**ileS (Isoleucine--tRNA ligase) in Bordetella pertussis**

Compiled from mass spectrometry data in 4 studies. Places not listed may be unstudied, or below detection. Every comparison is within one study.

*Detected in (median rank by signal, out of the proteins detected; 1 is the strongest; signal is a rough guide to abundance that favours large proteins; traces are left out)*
• cultured cells  no. 350 of 1500 (4 studies, 220 to 440)

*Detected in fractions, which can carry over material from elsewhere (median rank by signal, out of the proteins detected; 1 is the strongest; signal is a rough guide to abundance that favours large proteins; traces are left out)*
• cultured cells, culture medium  no. 100 of 710 (1 study)

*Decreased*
• iron-depleted vs iron-replete medium, wild type — Bordetella pertussis Tohama I cultured in Steiner-Scholte medium — 1.7x (n=4)
• JN1 rplN 5'-UTR mutant vs wild type — Bordetella pertussis Tohama I bacterial cells grown in Stainer-Scholte medium — 1.7x (n=3)